## CID4 Polyadenylate-binding protein-interacting protein 4 in Arabidopsis thaliana

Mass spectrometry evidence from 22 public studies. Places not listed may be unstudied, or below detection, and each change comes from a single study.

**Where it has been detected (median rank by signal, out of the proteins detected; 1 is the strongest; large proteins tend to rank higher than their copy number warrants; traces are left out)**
mature pollen | #1000 of 3700 (1 study)
seed | #2000 of 7800 (1 study)
root | #2700 of 7100 (4 studies, 2200 to 4800)
shoot | #2900 of 6000 (3 studies, 2500 to 3000)
leaf epidermis (Arabidopsis thaliana with Fusarium graminearum) | #2300 of 3600 (1 study)
seedling | #3000 of 5800 (7 studies, 1200 to 3500)
whole plant | #2800 of 4900 (3 studies, 2100 to 3300)
cultured cells | #2900 of 5100 (2 studies, 2400 to 3300)
cell suspension culture | #3300 of 4800 (1 study)

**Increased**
150 mM NaCl for 2 days vs untreated, in Col-0 [seedlings of Arabidopsis thaliana Col-0]: 2.5× (n=3)

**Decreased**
carbon starvation vs control with carbon [Arabidopsis thaliana Col-0 plants]: 1.6× (n=4)
carbon starvation vs control with carbon, in atg8 nine-gene mutant [Arabidopsis thaliana plants]: 2× (n=4)

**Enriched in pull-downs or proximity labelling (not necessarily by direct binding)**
CASP1-TurboID vs plasma membrane TurboID (SYP122) [streptavidin pull-downs from roots of Arabidopsis thaliana seedlings fed biotin]: 4.9× (n=3)
BIN2-YFP-TurboID vs YFP-YFP-TurboID proximity labeling [transgenic Arabidopsis thaliana seedlings expressing TurboID fusions, grown 16 days on 14N or 15N medium]: 7.1× (n=2)

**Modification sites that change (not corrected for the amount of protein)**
S454 and/or S455 phosphorylation (Q94AM9): phosphate vs phosphate-starved [Arabidopsis thaliana suspension cell cultures]: quantified only in phosphate (n=4)